## Danio rerio mpp7 (MAGUK p55 subfamily member 7)

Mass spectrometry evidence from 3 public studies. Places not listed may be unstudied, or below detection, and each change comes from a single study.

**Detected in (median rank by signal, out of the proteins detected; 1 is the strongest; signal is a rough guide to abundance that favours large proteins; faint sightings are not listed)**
larval trunk  no. 860 of 6800 (1 study)
retina  no. 700 of 1300 (1 study)
liver  no. 3600 of 5200 (1 study)